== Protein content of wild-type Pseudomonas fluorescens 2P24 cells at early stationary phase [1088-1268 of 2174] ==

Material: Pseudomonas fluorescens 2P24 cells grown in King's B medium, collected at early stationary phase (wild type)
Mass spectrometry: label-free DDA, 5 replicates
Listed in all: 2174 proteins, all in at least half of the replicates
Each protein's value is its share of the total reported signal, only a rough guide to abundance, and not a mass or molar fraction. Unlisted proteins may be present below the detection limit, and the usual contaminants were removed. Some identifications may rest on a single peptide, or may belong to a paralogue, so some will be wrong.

1088. 2735114426 (Genome1_00678 hypothetical protein); 65 ppm, seen in 4 of 5
1089. 2735116605 (Genome1_02858 xylulokinase); 65 ppm
1090. 2735117334 (Genome1_03587 transcriptional regulator TetR family); 65 ppm
1091. 2735115907 (Genome1_02160 beta-lactamase class C); 65 ppm
1092. 2735114914 (Genome1_01167 lpxD UDP-3-O-[3-hydroxymyristoyl] glucosamine N-acyltransferase); 65 ppm, seen in 4 of 5
1093. 2735118882 (Genome1_05135 Catalase-related immune-responsive); 64 ppm
1094. 2735114931 (Genome1_01184 tRNA pseudouridine13 synthase); 64 ppm
1095. 2735117364 (Genome1_03617 Nucleoside-diphosphate-sugar epimerase); 64 ppm
1096. 2735114985 (Genome1_01238 two component transcriptional regulator LuxR family); 64 ppm
1097. 2735118017 (Genome1_04270 Dienelactone hydrolase); 64 ppm, seen in 4 of 5
1098. 2735118341 (Genome1_04594 phenazine biosynthesis protein PhzF family); 64 ppm
1099. 2735114024 (Genome1_00276 sulfotransferase); 63 ppm
1100. 2735114332 (Genome1_00584 Glycosyltransferase involved in cell wall bisynthesis); 63 ppm
1101. 2735115434 (Genome1_01687 fumC fumarase class II); 63 ppm
1102. 2735119156 (Genome1_05409 coq7 ubiquinone biosynthesis monooxygenase Coq7); 63 ppm
1103. 2735118950 (Genome1_05203 thiD hydroxymethylpyrimidine/phosphomethylpyrimidine kinase); 63 ppm
1104. 2735116479 (Genome1_02732 respiratory nitrate reductase gamma subunit); 63 ppm
1105. 2735115483 (Genome1_01736 hypothetical protein); 62 ppm
1106. 2735115466 (Genome1_01719 Nucleoside-diphosphate-sugar epimerase); 62 ppm
1107. 2735115494 (Genome1_01747 putative ABC transport system permease protein); 62 ppm
1108. 2735117895 (Genome1_04148 START domain-containing protein); 62 ppm
1109. 2735118803 (Genome1_05056 protein of unknown function (DUF748)); 62 ppm
1110. 2735114701 (Genome1_00954 rod shape-determining protein MreC); 62 ppm
1111. 2735114269 (Genome1_00521 hypothetical protein); 62 ppm
1112. 2735118213 (Genome1_04466 anti-sigma-28 factor FlgM family); 61 ppm
1113. 2735118991 (Genome1_05244 mpl UDP-N-acetylmuramate: L-alanyl-gamma-D-glutamyl-meso-diaminopimelate ligase); 61 ppm
1114. 2735114846 (Genome1_01099 glucans biosynthesis protein); 61 ppm
1115. 2735117529 (Genome1_03782 ftsK DNA translocase FtsK); 61 ppm
1116. 2735116025 (Genome1_02278 NAD(P)H dehydrogenase (quinone)); 60 ppm
1117. 2735113826 (Genome1_00078 rsmB 16S rRNA m(5)C-967 methyltransferase); 60 ppm
1118. 2735115110 (Genome1_01363 yfdZ alanine-synthesizing transaminase); 60 ppm
1119. 2735115530 (Genome1_01783 yebR GAF domain-containing protein); 60 ppm
1120. 2735117851 (Genome1_04104 cysH phosphoadenylylsulfate reductase (thioredoxin)); 60 ppm
1121. 2735115338 (Genome1_01591 recQ ATP-dependent DNA helicase RecQ); 60 ppm
1122. 2735118159 (Genome1_04412 hypothetical protein); 60 ppm
1123. 2735117365 (Genome1_03618 crotonobetaine/carnitine-CoA ligase); 60 ppm
1124. 2735119728 (Genome1_05981 mnmG tRNA uridine 5-carboxymethylaminomethyl modification enzyme); 59 ppm
1125. 2735118174 (Genome1_04427 cysM cysteine synthase B); 59 ppm
1126. 2735119410 (Genome1_05663 SAM-dependent methyltransferase); 59 ppm
1127. 2735114634 (Genome1_00887 folP Dihydropteroate synthase); 59 ppm
1128. 2735118233 (Genome1_04486 Arc-like DNA binding domain-containing protein); 59 ppm
1129. 2735118316 (Genome1_04569 3-oxoacyl-[acyl-carrier protein] reductase); 58 ppm
1130. 2735115403 (Genome1_01656 chromosome partitioning protein); 58 ppm
1131. 2735119294 (Genome1_05547 Predicted Zn-dependent protease or its inactivated homolog); 58 ppm
1132. 2735113862 (Genome1_00114 Predicted lipid-binding transport protein Tim44 family); 58 ppm
1133. 2735116758 (Genome1_03011 fumarylacetoacetate hydrolase); 58 ppm
1134. 2735114461 (Genome1_00713 cobH precorrin-8X methylmutase); 58 ppm
1135. 2735115565 (Genome1_01818 Protein N-acetyltransferase RimJ/RimL family); 58 ppm
1136. 2735114057 (Genome1_00309 protein of unknown function (DUF4399)); 58 ppm
1137. 2735116596 (Genome1_02849 beta-hydroxylase); 58 ppm
1138. 2735114911 (Genome1_01164 rseP site-2 protease. Metallo peptidase. MEROPS family M50B); 57 ppm
1139. 2735117723 (Genome1_03976 aspartate-semialdehyde dehydrogenase (peptidoglycan organisms)); 57 ppm, seen in 4 of 5
1140. 2735118959 (Genome1_05212 Apolipoprotein N-acyltransferase); 57 ppm
1141. 2735117395 (Genome1_03648 trans-AT polyketide synthase acyltransferase and oxidoreductase domain-containing protein); 57 ppm
1142. 2735119398 (Genome1_05651 thiosulfate/3-mercaptopyruvate sulfurtransferase); 57 ppm
1143. 2735115218 (Genome1_01471 sigma E regulatory protein MucB/RseB); 57 ppm
1144. 2735114215 (Genome1_00467 hisE phosphoribosyl-ATP pyrophosphatase); 57 ppm, seen in 4 of 5
1145. 2735116319 (Genome1_02572 rnhA RNase HI); 57 ppm
1146. 2735114747 (Genome1_01000 alpha-1 6-rhamnosyltransferase); 57 ppm
1147. 2735114768 (Genome1_01021 DNA primase catalytic core); 57 ppm
1148. 2735117561 (Genome1_03814 nuoN NADH dehydrogenase subunit N); 57 ppm
1149. 2735116464 (Genome1_02717 molybdenum cofactor biosynthesis protein B); 56 ppm
1150. 2735119487 (Genome1_05740 argA N-acetylglutamate synthase); 56 ppm
1151. 2735119170 (Genome1_05423 putative spermidine/putrescine transport system substrate-binding protein); 56 ppm
1152. 2735116170 (Genome1_02423 Predicted oxidoreductase); 56 ppm
1153. 2735118704 (Genome1_04957 hypothetical protein); 56 ppm
1154. 2735116912 (Genome1_03165 membrane fusion protein multidrug efflux system); 55 ppm
1155. 2735116330 (Genome1_02583 ATPase family associated with various cellular activities (AAA)); 55 ppm
1156. 2735118997 (Genome1_05250 Acetyltransferase (GNAT) family protein); 55 ppm
1157. 2735114503 (Genome1_00755 RIO kinase 1); 55 ppm
1158. 2735113848 (Genome1_00100 protein SCO1/2); 54 ppm
1159. 2735115973 (Genome1_02226 Uncharacterized conserved protein DUF934 family); 54 ppm
1160. 2735118782 (Genome1_05035 Pentapeptide repeat-containing protein); 54 ppm
1161. 2735115467 (Genome1_01720 Glycosyltransferase involved in cell wall bisynthesis); 54 ppm, seen in 3 of 5
1162. 2735114778 (Genome1_01031 tgt tRNA-guanine transglycosylase); 54 ppm
1163. 2735118725 (Genome1_04978 hemA glutamyl-tRNA reductase); 54 ppm
1164. 2735115074 (Genome1_01327 Glucokinase); 54 ppm
1165. 2735119293 (Genome1_05546 Predicted Zn-dependent protease or its inactivated homolog); 54 ppm
1166. 2735116782 (Genome1_03035 Acyl-CoA dehydrogenase); 54 ppm
1167. 2735119472 (Genome1_05725 putrescine aminotransferase); 53 ppm
1168. 2735118957 (Genome1_05210 probable rRNA maturation factor); 53 ppm
1169. 2735114246 (Genome1_00498 gltD glutamate synthase (NADPH) small subunit); 53 ppm
1170. 2735119598 (Genome1_05851 coaBC Phosphopantothenate-cysteine ligase /Phosphopantothenoylcysteine decarboxylase); 53 ppm
1171. 2735119549 (Genome1_05802 hemC hydroxymethylbilane synthase); 53 ppm, seen in 4 of 5
1172. 2735115518 (Genome1_01771 aroH 3-deoxy-D-arabinoheptulosonate-7-phosphate synthase); 53 ppm
1173. 2735119341 (Genome1_05594 bioA adenosylmethionine-8-amino-7-oxononanoate aminotransferase apoenzyme); 53 ppm, seen in 4 of 5
1174. 2735117680 (Genome1_03933 carbohydrate ABC transporter substrate-binding protein CUT1 family); 53 ppm
1175. 2735116752 (Genome1_03005 transcriptional regulator IclR family); 53 ppm
1176. 2735113773 (Genome1_00025 Subtilase family protein); 53 ppm
1177. 2735117992 (Genome1_04245 hypothetical protein); 52 ppm
1178. 2735114286 (Genome1_00538 acpP acyl carrier protein); 52 ppm
1179. 2735114276 (Genome1_00528 Dehydrogenase (flavoprotein)); 52 ppm
1180. 2735117950 (Genome1_04203 protein tyrosine phosphatase); 52 ppm, seen in 4 of 5
1181. 2735114996 (Genome1_01249 phosphatidylglycerol lysyltransferase); 52 ppm
1182. 2735116553 (Genome1_02806 transcriptional regulator MarR family); 52 ppm, seen in 4 of 5
1183. 2735117795 (Genome1_04048 non-ribosomal peptide synthase domain TIGR01720); 52 ppm
1184. 2735118335 (Genome1_04588 bacterioferritin); 52 ppm
1185. 2735118536 (Genome1_04789 aapM amino acid ABC transporter membrane protein 2 PAAT family); 52 ppm
1186. 2735118689 (Genome1_04942 cysD sulfate adenylyltransferase subunit 2); 51 ppm
1187. 2735118055 (Genome1_04308 hypothetical protein); 51 ppm
1188. 2735117398 (Genome1_03651 polyketide synthase PksL); 51 ppm, seen in 4 of 5
1189. 2735113827 (Genome1_00079 trkA trk system potassium uptake protein TrkA); 51 ppm
1190. 2735115444 (Genome1_01697 diguanylate cyclase (GGDEF) domain-containing protein); 51 ppm
1191. 2735114570 (Genome1_00822 peptide/nickel transport system substrate-binding protein); 51 ppm, seen in 4 of 5
1192. 2735115808 (Genome1_02061 hypothetical protein); 51 ppm
1193. 2735114162 (Genome1_00414 trmL tRNA (cytidine/uridine-2'-O-)-methyltransferase); 51 ppm
1194. 2735116996 (Genome1_03249 Saccharopine dehydrogenase NADP binding domain-containing protein); 51 ppm
1195. 2735116570 (Genome1_02823 glucose-6-phosphate 1-dehydrogenase); 50 ppm
1196. 2735114939 (Genome1_01192 prtR transcriptional regulator); 50 ppm
1197. 2735118068 (Genome1_04321 Glutaredoxin); 50 ppm
1198. 2735114002 (Genome1_00254 diguanylate cyclase/phosphodiesterase); 50 ppm
1199. 2735115446 (Genome1_01699 phosphoglycolate phosphatase); 50 ppm
1200. 2735114708 (Genome1_00961 Predicted amidohydrolase); 50 ppm
1201. 2735114145 (Genome1_00397 Fe-S cluster biosynthesis and repair protein YggX); 50 ppm
1202. 2735116454 (Genome1_02707 nitric oxide reductase NorB subunit apoprotein); 50 ppm
1203. 2735118046 (Genome1_04299 glxR 2-hydroxy-3-oxopropionate reductase); 50 ppm
1204. 2735116781 (Genome1_03034 Enoyl-CoA hydratase/carnithine racemase); 50 ppm
1205. 2735118817 (Genome1_05070 ndh NADH dehydrogenase); 50 ppm
1206. 2735118033 (Genome1_04286 succinate dehydrogenase subunit C); 49 ppm
1207. 2735113800 (Genome1_00052 gltP proton glutamate symport protein); 49 ppm
1208. 2735119637 (Genome1_05890 type VI secretion system protein VasD); 49 ppm
1209. 2735116482 (Genome1_02735 ribonucleoside-triphosphate reductase class III catalytic subunit); 49 ppm
1210. 2735114868 (Genome1_01121 conserved hypothetical protein); 49 ppm
1211. 2735119177 (Genome1_05430 MurNAc alpha-1-phosphate uridylyltransferase); 49 ppm
1212. 2735115547 (Genome1_01800 moaB-1 molybdenum cofactor biosynthesis protein B); 49 ppm
1213. 2735116334 (Genome1_02587 Protein of unknown function (DUF2797)); 49 ppm
1214. 2735116080 (Genome1_02333 Polysaccharide deacetylase); 49 ppm
1215. 2735114348 (Genome1_00600 hypothetical protein); 48 ppm
1216. 2735118927 (Genome1_05180 UDP-2-acetamido-3-amino-2 3-dideoxy-glucuronate N-acetyltransferase); 48 ppm
1217. 2735115215 (Genome1_01468 nadB L-aspartate oxidase); 48 ppm
1218. 2735117530 (Genome1_03783 thioredoxin reductase (NADPH)); 48 ppm
1219. 2735119619 (Genome1_05872 HD-like signal output (HDOD) domain no enzymatic activity); 48 ppm
1220. 2735116663 (Genome1_02916 Short-chain dehydrogenase involved in D-alanine esterification of teichoic acids); 48 ppm
1221. 2735115048 (Genome1_01301 livM1 L-leucine ABC transporter membrane protein /L-isoleucine ABC transporter membrane protein /L-valine ABC transporter membrane protein); 47 ppm
1222. 2735117913 (Genome1_04166 glutathione S-transferase); 47 ppm
1223. 2735115031 (Genome1_01284 CubicO group peptidase beta-lactamase class C family); 47 ppm
1224. 2735117855 (Genome1_04108 3-oxoacyl-[acyl-carrier protein] reductase); 47 ppm
1225. 2735115372 (Genome1_01625 two-component system response regulator FlrC); 47 ppm, seen in 4 of 5
1226. 2735117786 (Genome1_04039 Formylglycine-generating enzyme required for sulfatase activity contains SUMF1/FGE domain); 47 ppm
1227. 2735113902 (Genome1_00154 purE 5-(carboxyamino)imidazole ribonucleotide mutase); 46 ppm
1228. 2735119206 (Genome1_05459 pqqC pyrroloquinoline-quinone synthase); 46 ppm
1229. 2735116558 (Genome1_02811 hypothetical protein); 46 ppm
1230. 2735118217 (Genome1_04470 L-glutamine synthetase); 46 ppm
1231. 2735118155 (Genome1_04408 cobD adenosylcobinamide-phosphate synthase); 46 ppm, seen in 4 of 5
1232. 2735117834 (Genome1_04087 hypothetical protein); 46 ppm
1233. 2735114185 (Genome1_00437 hutC transcriptional regulator GntR family /transcriptional regulator histidine utilization repressor GntR family); 45 ppm
1234. 2735116600 (Genome1_02853 Glucose/arabinose dehydrogenase beta-propeller fold); 45 ppm
1235. 2735116450 (Genome1_02703 nirQ nitric oxide reductase NorQ protein); 45 ppm
1236. 2735116493 (Genome1_02746 putative protease); 45 ppm, seen in 4 of 5
1237. 2735116190 (Genome1_02443 peptidylprolyl isomerase); 45 ppm
1238. 2735114243 (Genome1_00495 aroB 3-dehydroquinate synthase); 45 ppm
1239. 2735115141 (Genome1_01394 3-oxoadipate enol-lactonase); 45 ppm
1240. 2735115363 (Genome1_01616 flagellar hook-associated protein 3 FlgL); 45 ppm
1241. 2735115100 (Genome1_01353 hypothetical protein); 45 ppm
1242. 2735117943 (Genome1_04196 rluC ribosomal large subunit pseudouridine synthase C); 44 ppm
1243. 2735114719 (Genome1_00972 phosphocarrier protein); 44 ppm, seen in 4 of 5
1244. 2735117622 (Genome1_03875 monosaccharide ABC transporter ATP-binding protein CUT2 family); 44 ppm
1245. 2735114843 (Genome1_01096 Uncharacterized conserved protein YaeQ suppresses RfaH defect); 44 ppm
1246. 2735119501 (Genome1_05754 ubiH 2-octaprenyl-6-methoxyphenol hydroxylase /2-octaprenyl-3-methyl-6-methoxy-1 4-benzoquinol hydroxylase); 44 ppm
1247. 2735119518 (Genome1_05771 CDP-4-dehydro-6-deoxyglucose reductase); 44 ppm
1248. 2735114333 (Genome1_00585 hypothetical protein); 44 ppm, seen in 4 of 5
1249. 2735114603 (Genome1_00855 hypothetical protein); 44 ppm
1250. 2735114153 (Genome1_00405 hisF imidazole glycerol phosphate synthase subunit hisF); 44 ppm
1251. 2735114889 (Genome1_01142 plsB glycerol-3-phosphate acyltransferase); 44 ppm
1252. 2735118880 (Genome1_05133 radA DNA replication and repair protein RadA); 44 ppm
1253. 2735114106 (Genome1_00358 thioesterase domain-containing protein putative); 44 ppm, seen in 3 of 5
1254. 2735119580 (Genome1_05833 puuR transcriptional regulator XRE family with cupin sensor); 44 ppm
1255. 2735115665 (Genome1_01918 ccoN-2 cytochrome c oxidase cbb3-type subunit 1); 43 ppm
1256. 2735114164 (Genome1_00416 ntrC nitrogen metabolism transcriptional regulator NtrC Fis family); 43 ppm
1257. 2735117901 (Genome1_04154 protein of unknown function (DUF4398)); 43 ppm
1258. 2735118063 (Genome1_04316 prmB); 43 ppm
1259. 2735118165 (Genome1_04418 hypothetical protein); 43 ppm
1260. 2735115107 (Genome1_01360 transcriptional regulator LacI family); 43 ppm
1261. 2735116333 (Genome1_02586 hypothetical protein); 43 ppm, seen in 4 of 5
1262. 2735117502 (Genome1_03755 hypothetical protein); 43 ppm
1263. 2735113888 (Genome1_00140 carbonic anhydrase); 43 ppm
1264. 2735118351 (Genome1_04604 gltK L-glutamate ABC transporter membrane protein /L-aspartate ABC transporter membrane protein); 43 ppm, seen in 4 of 5
1265. 2735114826 (Genome1_01079 inhibitor of cysteine peptidase); 43 ppm
1266. 2735115675 (Genome1_01928 rlmM 23S rRNA (cytidine2498-2'-O)-methyltransferase); 42 ppm, seen in 3 of 5
1267. 2735113802 (Genome1_00054 cholesterol transport system auxiliary component); 42 ppm
1268. 2735119586 (Genome1_05839 gamma-glutamylputrescine oxidase); 42 ppm, seen in 4 of 5